CRYBG3, Uncharacterized protein, Sus scrofa

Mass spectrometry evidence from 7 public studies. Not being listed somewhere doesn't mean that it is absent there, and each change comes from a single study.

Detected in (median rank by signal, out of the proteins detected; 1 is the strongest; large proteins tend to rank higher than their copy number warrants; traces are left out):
- ileal contents | no. 120 of 270 (1 study)
- left ventricle | no. 1200 of 5000 (1 study)
- right ventricle | no. 1300 of 5000 (1 study)
- left atrium | no. 1400 of 5200 (1 study)
- right atrium | no. 1500 of 5200 (1 study)
- heart left ventricle | no. 1700 of 3500 (1 study)
- longissimus dorsi muscle | no. 2400 of 5100 (1 study)
- anterior pituitary cells | no. 3300 of 6400 (1 study)
- lung | no. 3700 of 6100 (1 study)
- endometrium | no. 3500 of 5100 (1 study)

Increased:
- 6 months vs 0 months old, large-body Lijiang pigs, in longissimus dorsi muscle of large-body Lijiang pigs: 1.7× (n=3)

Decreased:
- 6 months vs 0 months old, small-body Lijiang pigs, in longissimus dorsi muscle of small-body Lijiang pigs: 2.8× (n=3)